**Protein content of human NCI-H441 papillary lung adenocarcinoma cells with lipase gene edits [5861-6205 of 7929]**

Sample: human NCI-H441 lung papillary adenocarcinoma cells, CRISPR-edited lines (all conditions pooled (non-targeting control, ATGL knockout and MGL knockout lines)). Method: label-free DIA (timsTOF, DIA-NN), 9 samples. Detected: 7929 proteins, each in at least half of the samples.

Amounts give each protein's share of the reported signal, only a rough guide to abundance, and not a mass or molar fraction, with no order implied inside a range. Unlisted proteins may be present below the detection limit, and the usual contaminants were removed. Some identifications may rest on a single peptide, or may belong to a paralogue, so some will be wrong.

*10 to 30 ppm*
ABL1
ACTR5
ADAT3
AHR
ALG11
ANKRD40
AP4S1
ARHGAP32
ARHGEF26
ARID1B
ARL6
ARMC5
ARMCX5
ARSD
ATG9A
ATP11A
ATP11B
ATP8B1
ATXN1
BAK1
BCOR
BNIP3L
BRCA1
C19orf47
C1orf50
C6orf89
CALCOCO2
CAMLG
CASC3
CASP10
CASP2
CCDC77
CD274
CDC26
CDC42BPA
CDC45
CENPB
CEP135
CEP290
CFAP418
CHCHD4
CLK1/CLK4
CLSTN1
COL1A1
CORO2A
CSRP2
CTSL
CWC25
CWF19L2
CYFIP2
CYP20A1
CYTH2
DAGLB
DCAF6
DCP1B
DCP2
DDX55
DDX59
DEPDC5
DFFB
DGAT1
DIPK1A
DNAJB2
DNAJC1
DTX2
DVL1/DVL1P1
DYRK1A
E2F4
ELAC1
ELOVL1
ELOVL5
ELP4
ERCC5
EVA1A
EXTL2
FAM111A
FBRS
FBXO21
FBXW11
FEZ2
FGFR1OP2
FHL1
FIG4
FKBP10
FLVCR1
FRMD5
GATAD1
GGA3
GK5
GNPTAB
GPS2
GRAMD4
GRK6
HEATR5A
HERPUD2
HMG20B
HMGN5
HOMER1
HOOK2
HPSE
HYCC1
IFI30
IFT56
IGFBP4
IGFBP5
INPP5K
IREB2
ITGA6
KAT2A
KCT2
KLHL5
KRTCAP2
KTI12
L3MBTL3
LACTB
LARP1B
LETMD1
LIMK1
LIPT2
LYSMD3
MADD
MAFG
MAML2
MAP3K5
MAP4K2
MAST3
MB
MED28
METTL18
MFSD6
MGA
MICAL1
MIER1
MMACHC
MRPL32
MTFMT
MTHFSD
MZT1
NAAA
NAPEPLD
NAXD
NDOR1
NEIL2
NFATC4
NHEJ1
NIPA1
NRIP1
OBSL1
PAPOLG
PCTP
PEX16
PEX3
PI4KB
PIGH
PIK3CD
PIP4P1
PLEKHH3
PLEKHM2
PPHLN1
PPP1R12C
PPP1R16A
PPP1R9A
PRPF18
PRSS21
PSD3
PTAR1
PTK2B
PUSL1
PYROXD1
QSER1
RAB3B
RAB3IP
RAD17
RASA4
RBKS
RHOBTB3
RLIG1
RMC1
RMND5A
RNF123
RNF138
RNF39
RNF5
RPP40
RPUSD4
RRP36
RSBN1
RUSC1
SCAPER
SCRN2
SECISBP2L
SIRT3
SLC12A7
SLC19A1
SLC25A46
SLC35E2B
SLC4A2
SLC66A3
SMAD3
SMG5
SMG7
SMPD1
SNX29
SOS1
SPRED2
SPRY1
STRADA
SUPT20H
TAB3
TADA3
TAF1
TASP1
TC2N
TEP1
THADA
TMEM102
TMEM132A
TMEM51
TMPRSS2
TNFRSF21
TRAF4
TRAF6
TRAPPC5
TRNAU1AP
TRPM4
TTC3
TTC7A
TUT4
TVP23B
UBAC1
ULK3
UNK
USP34
UXS1
VDR
WBP2
WDFY3
WDR45
WDR73
WDR91
WDSUB1
WRAP73
WWTR1
ZNF143
ZNF24
ZNF318
ZNF524

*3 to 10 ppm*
ACTR6
ADIPOR1
AKTIP
ALG10/ALG10B
ALKBH8
ANGPTL4
ARHGAP24
ARHGEF38
ARMC9
ARVCF
ATP7A
BACH1
BANP
C3
CASKIN2
CCDC71
CCNH
CDCA3
CDPF1
CEBPB
CLN8
CMTM4
CTBS
CTCF
CTDSPL
CUEDC1
DIAPH3
DLG5
DNAJC30
ERCC6
FAM167A
FAM76B
FBXL6
FHIP1B
GAS2L3
GTPBP2
HERPUD1
HIVEP2
IFRD1
IGSF8
KHDC4
KIF13A
LANCL2
LPIN1
LRCH1
LYRM7
MAP3K20
MARCHF6
METTL15
MEX3D
MILR1
MMAA
MROH6
NBEAL1
NKAPD1
NOCT
NXT1
OSBPL1A
OSBPL7
PACS2
PCGF3
PDP2
PGS1
PHYH
PIAS2
PPP1R12B
PXK
QRSL1
RBSN
RPL36A
RSBN1L
SCPEP1
SDC3
SMTN
SPAG1
STN1
TAF3
TBC1D25
TCEAL3
TIMP3
TLK1
TMEM161B
TMEM184A
TRAPPC12
TRIM32
TUBGCP5
TUFT1
UGGT2
USP11
WDR24
WWP2
ZDHHC18
ZDHHC3
ZDHHC6
ZDHHC7
ZFYVE9
ZNF787
ZSWIM8